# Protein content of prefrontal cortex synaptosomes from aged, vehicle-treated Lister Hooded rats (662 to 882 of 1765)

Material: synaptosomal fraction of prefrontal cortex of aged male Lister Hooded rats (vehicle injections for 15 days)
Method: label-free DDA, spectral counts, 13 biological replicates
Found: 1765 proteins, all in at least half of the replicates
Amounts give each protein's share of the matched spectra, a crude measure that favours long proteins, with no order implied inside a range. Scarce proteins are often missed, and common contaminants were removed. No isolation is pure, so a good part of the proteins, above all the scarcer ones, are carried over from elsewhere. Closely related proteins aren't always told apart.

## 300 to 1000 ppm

Abcb7
Abcd3
Ablim2
Abr
Acaa2
Acadl
Acat2
Acsl3
Acy1a/Acy1b
Adcy2
Adgrl3
Agpat4
Aldh7a1
Ap1m1
Arfgap1
Bcat1
Bsg
C3
Cacnb4/Cacnb2
Camk2d
Cat
Cdc37
Cdc42
Cdk18
Cdk5
Cit
Cnrip1
Cntn2
Coro1a
Cplx2
Cspg5
Ctsb
Decr1
Dhrs7b
Dlg1
Dlgap1
Dlgap2
Dync1i1
Ero1a
Fam162a
Farp1
Fhit
Fis1
Folh1
G6pdx
Gabrb3
Gars1
Gfm1
Gna13
Gnb5
Gphn
Gria1
Grm3
Gsk3a
Gsk3b
Gstm5
Gsto2/Gsto1
Gstz1
Hadh
Hmox2
Hnrnpa3
Hnrnpm
Hnrnpu
Hsdl2
Impa1
Kcnma1
Klc1/Klc3
Kng1
Lrrc59
Lrrc8a
Mapk10
Marcks
Mog
Mpc2
Mpst
Mtarc2
Mtfr1l
Nap1l4
Ncl
Ndrg3
Nefh
Nefm
Nf1
Nherf1
Nln
Nlrx1
Nptxr
Ntm
Ogt
Ola1
Olfm1
Pafah1b2
Pdk2
Pdxp
Pfn2
Pgap1
Pip4k2b
Ppm1h
Ppme1
Ppp1cb
Ppp1r9b
Ppp5c
Prkar1b
Prkce/Prkch
Psma3
Psmd11
Psmd2
Ptk2b
Rab18
Rab43/Rab35
Rab4b
Rhob
Rlc-a/Myl12b
Rock2
Rpl10a
Rpl5
Rpl7a
Rplp1
Rps10
Rps12
Rps13
Rps16
Rps20
Sacm1l
Sars1
Scamp1
Scarb2
Sec14l2/Sec14l3
Sec31a
Slc25a18
Slc6a8/Slc6a6/Slc6a11/…
Slc8a1
Slc9a1/Slc9a2
Snx1
Sort1
Spg7
Stx12
Syn3
Syncrip
Tamm41
Timm13
Tm9sf2
Tmed10
Tomm40
Tpt1
Txnl1
Ubb/Rps27a/Uba52/…
Uqcrq
Vgf
Wars1
Ykt6

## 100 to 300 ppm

A1i3
Ak3
Aprt
Arsb
Asap1
Brsk1
Cacybp
Ccdc51
Cdc42bpb
Clu
Copb1
Cplx1
Dars1
Ddt
Ddx39a/Ddx39b
Dlgap3
Dynll1
Eci2
Epn1
Exoc4
Fabp7
Fignl1/Vps4a
Fkbp8
Gabbr2
Gsr
Gucy1a2
H4c2
Hax1
Hnrnph1
Iqsec3
Itpka/Itpkb
Kalrn/Mcf2l/Arhgef25
Lin7a
Lrpap1
Madd
Mlec
Mthfd1
Mtpn
Myh9
Myl6
Naxe
Nit2
Nrn1
Pgd
Pld3
Ppm1e
Ppp1r7
Psma1
Psma2
Psmc3
Psmc4
Rab8a
Rhot2
Rpl17
Rpl23a
Rpl38
Rps17
Rps25
Rps6
Scp2
Skp1
Slc25a1
Slc44a1
Slc44a2
St13
Tars2
Tecpr1
Tmx2
Tpm1
Tsfm